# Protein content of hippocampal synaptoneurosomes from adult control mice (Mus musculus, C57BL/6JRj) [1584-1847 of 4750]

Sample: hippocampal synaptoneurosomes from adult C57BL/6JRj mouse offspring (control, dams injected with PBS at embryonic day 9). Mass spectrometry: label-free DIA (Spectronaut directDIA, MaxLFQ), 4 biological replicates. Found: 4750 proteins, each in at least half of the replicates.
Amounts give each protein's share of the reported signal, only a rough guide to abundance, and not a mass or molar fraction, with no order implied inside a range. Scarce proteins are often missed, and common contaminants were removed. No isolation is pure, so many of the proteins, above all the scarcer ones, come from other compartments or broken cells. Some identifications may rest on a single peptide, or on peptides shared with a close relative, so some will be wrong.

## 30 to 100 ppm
* Phospholipase ABHD3 (Abhd3) [Q91ZH7]
* Actin-binding LIM protein 1 (Ablim1) [Q8K4G5]
* Acetyl-CoA carboxylase 1 (Acaca) [Q5SWU9]
* Malonate--CoA ligase ACSF3, mitochondrial (Acsf3) [Q3URE1]
* Disintegrin and metalloproteinase domain-containing protein 10 (Adam10) [O35598]
* Adenylate cyclase type 9 (Adcy9) [P51830]
* Pituitary adenylate cyclase-activating polypeptide type I receptor (Adcyap1r1) [P70205]
* Adhesion G protein-coupled receptor B2 (Adgrb2) [Q8CGM1]
* Arf-GAP with GTPase, ANK repeat and PH domain-containing protein 1 (Agap1) [Q8BXK8]
* Aldo-keto reductase family 1 member B1 (Akr1b1) [P45376]
* Aldose reductase-related protein 2 (Akr1b8) [P45377]
* Delta-1-pyrroline-5-carboxylate dehydrogenase, mitochondrial (Aldh4a1) [Q8CHT0]
* Dol-P-Glc:Glc(2)Man(9)GlcNAc(2)-PP-Dol alpha-1,2-glucosyltransferase (Alg10b) [Q3UGP8]
* Ankyrin-1 (Ank1) [Q02357]
* Annexin A7 (Anxa7) [Q07076]
* AP-3 complex subunit delta-1 (Ap3d1) [O54774]
* Amyloid-beta A4 precursor protein-binding family A member 1 (Apba1) [B2RUJ5]
* MICOS complex subunit Mic27 (Apool) [Q78IK4]
* DCC-interacting protein 13-beta (Appl2) [Q8K3G9]
* Coatomer subunit delta (Arcn1) [Q5XJY5]
* Arfaptin-2 (Arfip2) [Q8K221]
* Rho GTPase-activating protein 26 (Arhgap26) [Q6ZQ82]
* Rho guanine nucleotide exchange factor 12 (Arhgef12) [Q8R4H2]
* ADP-ribosylation factor-like protein 15 (Arl15) [Q8BGR6]
* Armadillo repeat-containing protein 10 (Armc10) [Q9D0L7]
* Beta-arrestin-1 (Arrb1) [Q8BWG8]
* Bifunctional purine biosynthesis protein ATIC (Atic) [Q9CWJ9]
* Barrier-to-autointegration factor (Banf1) [O54962]
* Bcl-2-like protein 1 (Bcl2l1) [Q64373]
* Brain-enriched guanylate kinase-associated protein (Begain) [Q68EF6]
* Vesicle transport protein SEC20 (Bnip1) [Q6QD59]
* C2 domain-containing protein 5 (C2cd5) [Q7TPS5]
* Voltage-dependent N-type calcium channel subunit alpha-1B (Cacna1b) [O55017]
* Voltage-dependent calcium channel subunit alpha-2/delta-2 (Cacna2d2) [Q6PHS9]
* Calumenin (Calu) [O35887]
* Calcium/calmodulin-dependent protein kinase type IV (Camk4) [P08414]
* Calmodulin-regulated spectrin-associated protein 3 (Camsap3) [Q80VC9]
* Voltage-dependent calcium channel beta subunit-associated regulatory protein (Cbarp) [Q66L44]
* Cyclin-Y (Ccny) [Q8BGU5]
* CD44 antigen (Cd44) [P15379]
* Serine/threonine-protein kinase MRCK beta (Cdc42bpb) [Q7TT50]
* Cyclin-dependent kinase-like 5 (Cdkl5) [Q3UTQ8]
* Centrosomal protein of 170 kDa (Cep170) [Q6A065]
* Charged multivesicular body protein 4b (Chmp4b) [Q9D8B3]
* Putative lipid scramblase CLPTM1 (Clptm1) [Q8VBZ3]
* Calsyntenin-3 (Clstn3) [Q99JH7]
* Clavesin-1 (Clvs1) [Q9D4C9]
* Metal transporter CNNM2 (Cnnm2) [Q3TWN3]
* COP9 signalosome complex subunit 7a (Cops7a) [Q9CZ04]
* COP9 signalosome complex subunit 8 (Cops8) [Q8VBV7]
* NADPH-dependent 3-demethoxyubiquinone 3-hydroxylase, mitochondrial (Coq7) [P97478]
* Atypical kinase COQ8A, mitochondrial (Coq8a) [Q60936]
* Carnitine O-palmitoyltransferase 1, liver isoform (Cpt1a) [P97742]
* Palmitoyl thioesterase CPT1C (Cpt1c) [Q8BGD5]
* Adapter molecule crk (Crk) [Q64010]
* Casein kinase I isoform delta (Csnk1d) [Q9DC28]
* Casein kinase II subunit alpha' (Csnk2a2) [O54833]
* Aspartate--tRNA ligase, cytoplasmic (Dars1) [Q922B2]
* Drebrin-like protein (Dbnl) [Q62418]
* Probable ATP-dependent RNA helicase DDX5 (Ddx5) [Q61656]
* Diacylglycerol kinase iota (Dgki) [D3YWQ0]
* Disco-interacting protein 2 homolog B (Dip2b) [Q3UH60]
* Protein dispatched homolog 1 (Disp1) [Q3TDN0]
* Disks large-associated protein 2 (Dlgap2) [Q8BJ42]
* Distal membrane-arm assembly complex protein 1 (Dmac1) [Q9CQ00]
* Dynein axonemal assembly factor 11 (Dnaaf11) [O88978]
* DnaJ homolog subfamily B member 11 (Dnajb11) [Q99KV1]
* Enoyl-CoA delta isomerase 1, mitochondrial (Eci1) [P42125]
* Eukaryotic translation initiation factor 2A (Eif2a) [Q8BJW6]
* Eukaryotic translation initiation factor 2 subunit 2 (Eif2s2) [Q99L45]
* Eukaryotic translation initiation factor 3 subunit C (Eif3c) [Q8R1B4]
* Eukaryotic translation initiation factor 3 subunit E (Eif3e) [P60229]
* Eukaryotic translation initiation factor 3 subunit L (Eif3l) [Q8QZY1]
* ELAV-like protein 1 (Elavl1) [P70372]
* ER membrane protein complex subunit 2 (Emc2) [Q9CRD2]
* ER membrane protein complex subunit 4 (Emc4) [Q9CZX9]
* Endoplasmic reticulum membrane protein complex subunit 7 (Emc7) [Q9EP72]
* Emerin (Emd) [O08579]
* Epsin-1 (Epn1) [Q80VP1]
* Exocyst complex component 1 (Exoc1) [Q8R3S6]
* Exocyst complex component 2 (Exoc2) [Q9D4H1]
* Exocyst complex component 5 (Exoc5) [Q3TPX4]
* Exocyst complex component 6B (Exoc6b) [A6H5Z3]
* Acyl-CoA (8-3)-desaturase (Fads1) [Q920L1]
* Protein lifeguard 2 (Faim2) [Q8K097]
* Protein FAM131B (Fam131b) [Q3TY60]
* Protein FAM171A2 (Fam171a2) [A2A699]
* Protein FAM171B (Fam171b) [Q14CH0]
* Phenylalanine--tRNA ligase alpha subunit (Farsa) [Q8C0C7]
* Fibroblast growth factor 13 (Fgf13) [P70377]
* Glutamate carboxypeptidase 2 (Folh1) [O35409]
* Glucose-6-phosphate 1-dehydrogenase X (G6pdx) [Q00612]
* Lysosomal alpha-glucosidase (Gaa) [P70699]
* Gamma-aminobutyric acid receptor-associated protein-like 1 (Gabarapl1) [Q8R3R8]
* Gamma-aminobutyric acid receptor subunit gamma-2 (Gabrg2) [P22723]
* FAD-linked sulfhydryl oxidase ALR (Gfer) [P56213]
* GH3 domain-containing protein (Ghdc) [Q99J23]
* Guanine nucleotide-binding protein subunit beta-4 (Gnb4) [P29387]
* Guanine nucleotide-binding protein G(I)/G(S)/G(O) subunit gamma-10 (Gng10) [Q9CXP8]
* Guanine nucleotide-binding protein G(I)/G(S)/G(O) subunit gamma-3 (Gng3) [P63216]
* Glycerol-3-phosphate dehydrogenase [NAD(+)], cytoplasmic (Gpd1) [P13707]
* GRIP1-associated protein 1 (Gripap1) [Q8VD04]
* Glycogen synthase kinase-3 alpha (Gsk3a) [Q2NL51]
* Glutathione S-transferase kappa 1 (Gstk1) [Q9DCM2]
* Glutathione S-transferase Mu 1 (Gstm1) [P10649]
* Glutathione S-transferase Mu 5 (Gstm5) [P48774]
* Intracellular hyaluronan-binding protein 4 (Habp4) [Q9JKS5]
* Hepatocyte growth factor-regulated tyrosine kinase substrate (Hgs) [Q99LI8]
* Huntingtin-interacting protein 1-related protein (Hip1r) [Q9JKY5]
* Heterogeneous nuclear ribonucleoprotein A3 (Hnrnpa3) [Q8BG05]
* Heterogeneous nuclear ribonucleoprotein L (Hnrnpl) [Q8R081]
* Heterogeneous nuclear ribonucleoprotein M (Hnrnpm) [Q9D0E1]
* Heterogeneous nuclear ribonucleoprotein U (Hnrnpu) [Q8VEK3]
* Hypoxanthine-guanine phosphoribosyltransferase (Hprt1) [P00493]
* Immunoglobulin superfamily member 11 (Igsf11) [P0C673]
* Immunoglobulin superfamily containing leucine-rich repeat protein 2 (Islr2) [Q5RKR3]
* Integrin beta-1 (Itgb1) [P09055]
* Junction plakoglobin (Jup) [Q02257]
* G protein-activated inward rectifier potassium channel 1 (Kcnj3) [P63250]
* Leucine-rich repeat LGI family member 3 (Lgi3) [Q8K406]
* Leucyl-cystinyl aminopeptidase (Lnpep) [Q8C129]
* Leucine-rich repeat and fibronectin type III domain-containing protein 1 (Lrfn1) [Q2WF71]
* Leucine-rich repeat-containing protein 4B (Lrrc4b) [P0C192]
* Leucine-rich repeat-containing protein 57 (Lrrc57) [Q9D1G5]
* Ly-6/neurotoxin-like protein 1 (Lynx1) [P0DP60]
* Leucine zipper putative tumor suppressor 3 (Lzts3) [A2AHG0]
* Amine oxidase [flavin-containing] B (Maob) [Q8BW75]
* Dual specificity mitogen-activated protein kinase kinase 4 (Map2k4) [P47809]
* E3 ubiquitin-protein ligase MARCHF5 (Marchf5) [Q3KNM2]
* MAP/microtubule affinity-regulating kinase 4 (Mark4) [Q8CIP4]
* S-adenosylmethionine synthase isoform type-2 (Mat2a) [Q3THS6]
* Acyl-coenzyme A thioesterase MBLAC2 (Mblac2) [Q8BL86]
* [F-actin]-monooxygenase MICAL3 (Mical3) [Q8CJ19]
* Calcium uptake protein 1, mitochondrial (Micu1) [Q8VCX5]
* Myelin-associated oligodendrocyte basic protein (Mobp) [Q9D2P8]
* Large ribosomal subunit protein bL19m (Mrpl19) [Q9D338]
* Large ribosomal subunit protein uL22m (Mrpl22) [Q8BU88]
* Large ribosomal subunit protein mL37 (Mrpl37) [Q921S7]
* Large ribosomal subunit protein mL38 (Mrpl38) [Q8K2M0]
* Small ribosomal subunit protein mS27 (Mrps27) [Q8BK72]
* Small ribosomal subunit protein mS33 (Mrps33) [Q9D2R8]
* NAD(P)H-hydrate epimerase (Naxe) [Q8K4Z3]
* NCK-interacting protein with SH3 domain (Nckipsd) [Q9ESJ4]
* NADH dehydrogenase [ubiquinone] 1 alpha subcomplex assembly factor 2 (Ndufaf2) [Q59J78]
* NADH dehydrogenase [ubiquinone] 1 alpha subcomplex assembly factor 3 (Ndufaf3) [Q9JKL4]
* Nectin-1 (Nectin1) [Q9JKF6]
* Ephexin-1 (Ngef) [Q8CHT1]
* Neuroligin 4-like (Nlgn4l) [B0F2B4]
* NAD(P) transhydrogenase, mitochondrial (Nnt) [Q61941]
* Nuclear migration protein nudC (Nudc) [O35685]
* Diphosphoinositol polyphosphate phosphohydrolase 3-alpha (Nudt10/Nudt11/Nudt4) [P0C027]
* Diphosphoinositol polyphosphate phosphohydrolase 1 (Nudt3) [Q9JI46]
* Ornithine aminotransferase, mitochondrial (Oat) [P29758]
* Obg-like ATPase 1 (Ola1) [Q9CZ30]
* Bifunctional phosphoribosylaminoimidazole carboxylase/phosphoribosylaminoimidazole succinocarboxamide synthetase (Paics) [Q9DCL9]
* Mitochondrial import inner membrane translocase subunit TIM16 (Pam16) [Q9CQV1]
* cAMP and cAMP-inhibited cGMP 3',5'-cyclic phosphodiesterase 10A (Pde10a) [Q8CA95]
* Astrocytic phosphoprotein PEA-15 (Pea15) [Q62048]
* GPI inositol-deacylase (Pgap1) [Q3UUQ7]
* 6-phosphogluconolactonase (Pgls) [Q9CQ60]
* CDP-diacylglycerol--glycerol-3-phosphate 3-phosphatidyltransferase, mitochondrial (Pgs1) [Q8BHF7]
* Phytanoyl-CoA hydroxylase-interacting protein (Phyhip) [Q8K0S0]
* E3 SUMO-protein ligase PIAS1 (Pias1) [O88907]
* Type 1 phosphatidylinositol 4,5-bisphosphate 4-phosphatase (Pip4p1) [Q3TWL2]
* Phosphatidylinositol 4-phosphate 5-kinase type-1 gamma (Pip5k1c) [O70161]
* Phospholipid phosphatase-related protein type 2 (Plppr2) [Q8VCY8]
* Plexin-B2 (Plxnb2) [B2RXS4]
* Inorganic pyrophosphatase (Ppa1) [Q9D819]
* Protein phosphatase 1A (Ppm1a) [P49443]
* Protein phosphatase 1H (Ppm1h) [Q3UYC0]
* Protein phosphatase 1 regulatory subunit 12A (Ppp1r12a) [Q9DBR7]
* Histone-lysine N-methyltransferase PRDM16 (Prdm16) [A2A935]
* cAMP-dependent protein kinase catalytic subunit beta (Prkacb) [P68181]
* 26S proteasome regulatory subunit 8 (Psmc5) [P62196]
* 26S proteasome non-ATPase regulatory subunit 11 (Psmd11) [Q8BG32]
* 26S proteasome non-ATPase regulatory subunit 13 (Psmd13) [Q9WVJ2]
* 26S proteasome non-ATPase regulatory subunit 2 (Psmd2) [Q8VDM4]
* Prostaglandin E synthase 3 (Ptges3) [Q9R0Q7]
* Parathymosin (Ptms) [Q9D0J8]
* Tyrosine-protein phosphatase non-receptor type 11 (Ptpn11) [P35235]
* Glycogen phosphorylase, muscle form (Pygm) [Q9WUB3]
* Ras-related protein Rab-22A (Rab22a) [P35285]
* Ras-related protein Rab-27B (Rab27b) [Q99P58]
* Ras-related protein Rab-3C (Rab3c) [P62823]
* Rab GTPase-activating protein 1-like (Rabgap1l) [A6H6A9]
* Geranylgeranyl transferase type-2 subunit alpha (Rabggta) [Q9JHK4]
* Rap1 GTPase-activating protein 1 (Rap1gap) [A2ALS5]
* Arginine--tRNA ligase, cytoplasmic (Rars1) [Q9D0I9]
* Raftlin-2 (Rftn2) [Q8CHX7]
* GTP-binding protein Rheb (Rheb) [Q921J2]
* Ras and Rab interactor 1 (Rin1) [Q921Q7]
* Required for meiotic nuclear division protein 1 homolog (Rmnd1) [Q8CI78]
* Ribonuclease inhibitor (Rnh1) [Q91VI7]
* Large ribosomal subunit protein eL32 (Rpl32) [P62911]
* Small ribosomal subunit protein eS17 (Rps17) [P63276]
* Small ribosomal subunit protein eS27 (Rps27) [Q6ZWU9]
* Small ribosomal subunit protein uS14 (Rps29) [P62274]
* Ribosome-binding protein 1 (Rrbp1) [Q99PL5]
* RUN domain-containing protein 3B (Rundc3b) [Q6PDC0]
* Protein SCAI (Scai) [Q8C8N2]
* Lysosome membrane protein 2 (Scarb2) [O35114]
* Secernin-1 (Scrn1) [Q9CZC8]
* Syndecan-4 (Sdc4) [O35988]
* Semaphorin-4A (Sema4a) [Q62178]
* Semaphorin-7A (Sema7a) [Q9QUR8]
* Serine incorporator 1 (Serinc1) [Q9QZI8]
* Small G protein signaling modulator 1 (Sgsm1) [Q8BPQ7]
* Protein shisa-7 (Shisa7) [Q8C3Q5]
* Serine hydroxymethyltransferase, mitochondrial (Shmt2) [Q9CZN7]
* Mitochondrial dicarboxylate carrier (Slc25a10) [Q9QZD8]
* Probable proton-coupled zinc antiporter SLC30A3 (Slc30a3) [P97441]
* Band 3 anion transport protein (Slc4a1) [P04919]
* Anion exchange protein 3 (Slc4a3) [P16283]
* Electroneutral sodium bicarbonate exchanger 1 (Slc4a8) [Q8JZR6]
* Essential MCU regulator, mitochondrial (Smdt1) [Q9DB10]
* Small integral membrane protein 20 (Smim20) [D3Z7Q2]
* C-Jun-amino-terminal kinase-interacting protein 4 (Spag9) [Q58A65]
* Sulfide:quinone oxidoreductase, mitochondrial (Sqor) [Q9R112]
* Signal recognition particle subunit SRP68 (Srp68) [Q8BMA6]
* Serine/arginine-rich splicing factor 2 (Srsf2) [Q62093]
* Stathmin-3 (Stmn3) [O70166]
* Serine-threonine kinase receptor-associated protein (Strap) [Q9Z1Z2]
* Striatin-4 (Strn4) [P58404]
* Dolichyl-diphosphooligosaccharide--protein glycosyltransferase subunit STT3B (Stt3b) [Q3TDQ1]
* Synaptic vesicle 2-related protein (Svop) [Q8BFT9]
* Phosphatidate cytidylyltransferase, mitochondrial (Tamm41) [Q3TUH1]
* Protein TANC2 (Tanc2) [A2A690]
* TAR DNA-binding protein 43 (Tardbp) [Q921F2]
* Tubulin-folding cofactor B (Tbcb) [Q9D1E6]
* Tudor and KH domain-containing protein (Tdrkh) [Q80VL1]
* Tectonin beta-propeller repeat-containing protein 1 (Tecpr1) [Q80VP0]
* Teneurin-3 (Tenm3) [Q9WTS6]
* Transferrin receptor protein 1 (Tfrc) [Q62351]
* Acyl-coenzyme A thioesterase THEM4 (Them4) [Q3UUI3]
* Thrombospondin type-1 domain-containing protein 4 (Thsd4) [Q3UTY6]
* Complex I assembly factor TIMMDC1, mitochondrial (Timmdc1) [Q8BUY5]
* Tight junction protein 1 (Tjp1) [P39447]
* Talin-1 (Tln1) [P26039]
* Transmembrane 9 superfamily member 2 (Tm9sf2) [P58021]
* Transmembrane emp24 domain-containing protein 10 (Tmed10) [Q9D1D4]
* Transmembrane protein 198 (Tmem198) [Q8BG75]
* Transmembrane protein 33 (Tmem33) [Q9CR67]
* Novel acetylcholine receptor chaperone (Tmem35a) [Q9D328]
* Transmembrane protein 70, mitochondrial (Tmem70) [Q921N7]
* Thymosin beta-4 (Tmsb4x) [P20065]
* Thioredoxin-related transmembrane protein 4 (Tmx4) [Q8C0L0]
* Mitochondrial import receptor subunit TOM5 homolog (Tomm5) [B1AXP6]
* Tripartite motif-containing protein 2 (Trim2) [Q9ESN6]
* Transcription intermediary factor 1-beta (Trim28) [Q62318]
* Triple functional domain protein (Trio) [Q0KL02]
* Tumor susceptibility gene 101 protein (Tsg101) [Q61187]
* Thioredoxin domain-containing protein 12 (Txndc12) [Q9CQU0]
* Ubiquitin-associated protein 2-like (Ubap2l) [Q80X50]
* (E3-independent) E2 ubiquitin-conjugating enzyme UBE2O (Ube2o) [Q6ZPJ3]
* UDP-glucose:glycoprotein glucosyltransferase 1 (Uggt1) [Q6P5E4]
* Ubiquitin carboxyl-terminal hydrolase 14 (Usp14) [Q9JMA1]
* Intermembrane lipid transfer protein VPS13C (Vps13c) [Q8BX70]
* Vacuolar protein sorting-associated protein 29 (Vps29) [Q9QZ88]
* Vam6/Vps39-like protein (Vps39) [Q8R5L3]
* Vacuolar protein sorting-associated protein 52 homolog (Vps52) [Q8C754]
* Actin nucleation-promoting factor WASL (Wasl) [Q91YD9]
* WAS/WASL-interacting protein family member 3 (Wipf3) [P0C7L0]
* XK-related protein 4 (Xkr4) [Q5GH67]
* Zinc finger C2HC domain-containing protein 1A (Zc2hc1a) [Q8BJH1]